Title: Hapln2, Hyaluronan and proteoglycan link protein 2, Mus musculus

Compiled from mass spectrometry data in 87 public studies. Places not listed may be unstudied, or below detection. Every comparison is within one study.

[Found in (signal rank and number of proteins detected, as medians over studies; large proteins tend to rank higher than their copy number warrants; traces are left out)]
  thalamus	no. 750 of 8800 (1 study)
  spinal cord	no. 470 of 3300 (5 studies, 140 to 1100)
  hypothalamus	no. 1000 of 6300 (5 studies, 910 to 3200)
  cerebellum	no. 940 of 3600 (7 studies, 400 to 3000)
  ventral tegmental area	no. 1100 of 3200 (1 study)
  cortex	no. 1700 of 6700 (1 study)
  cerebral cortex	no. 1500 of 5000 (7 studies, 730 to 2800)
  striatum	no. 1800 of 6500 (5 studies, 850 to 3000)
  brain	no. 1700 of 5900 (28 studies, middle half 1100 to 2400)
  hippocampus	no. 2100 of 4900 (25 studies, middle half 1300 to 2300)
  prefrontal cortex	no. 2800 of 6200 (1 study)
  frontal cortex	no. 2800 of 5400 (2 studies, 1700 to 3900)
  olfactory bulb	no. 2800 of 5200 (2 studies, 1300 to 4300)
  liver	no. 4500 of 8100 (2 studies, 3500 to 5500)
  nucleus accumbens	no. 3700 of 5400 (1 study)
  kidney	no. 4600 of 8200 (2 studies, 3600 to 5500)
  hippocampal graft (Homo sapiens with Mus musculus)	no. 4800 of 7600 (1 study)
  microglia	no. 4800 of 7400 (1 study)

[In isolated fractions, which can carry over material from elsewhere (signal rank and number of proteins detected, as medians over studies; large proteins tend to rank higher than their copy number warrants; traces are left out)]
  spinal cord, insoluble fraction	no. 320 of 3800 (1 study)
  striatum, synaptosomes	no. 1400 of 7800 (1 study)

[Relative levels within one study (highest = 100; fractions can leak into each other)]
  brain 100, liver 20, kidney 18
  brain 100, liver 24, kidney 23
  brain 100
  dorsal spinal cord 100, dorsal root ganglion 1
  tectum 100, cerebellum 77, striatum 72, septum 61, down to hippocampus 30

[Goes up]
  aged vs young — brain of mice — 6.5× (n=3)
  3 months vs 1 month old, wild type — crude synaptic vesicle fraction from brains of mice — 3× (n=3)
  10 months vs 1 month old, wild type — crude synaptic vesicle fraction from brains of mice — 4.1× (n=3)
  18 months vs 10 weeks of age — frontal cortex of wild-type mice — 3.4× (n=4)
  18 months vs 3 months old, wild type — hippocampus of mice — 2.3× (n=4)

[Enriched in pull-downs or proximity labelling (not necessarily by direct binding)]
  APEX2 labeling vs APEX2-negative control — streptavidin pull-downs from medial forebrain bundle of adult mice with APEX2 expressed in dopaminergic neurons — quantified only in MFB APEX2 (n=4)
  APEX2 labeling vs APEX2-negative control — streptavidin pull-downs from striatum of adult mice with APEX2 expressed in dopaminergic neurons — quantified only in Str APEX2 (n=4)
  APEX2 labeling vs APEX2-negative control — streptavidin pull-downs from ventral midbrain of adult mice with APEX2 expressed in dopaminergic neurons — quantified only in VM APEX2 (n=4)

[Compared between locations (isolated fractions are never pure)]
  cerebellum vs frontal cortex — Mus musculus — 1.8× higher (n=8)
  dorsal spinal cord vs dorsal root ganglia — Mus musculus — 60× higher (n=6)
  kidney vs brain — Mus musculus — 5.6× lower (n=2)
  kidney vs brain — Mus musculus — 4.4× lower (n=2)
  liver vs brain — Mus musculus — 5× lower (n=2)
  liver vs brain — Mus musculus — 4.2× lower (n=2)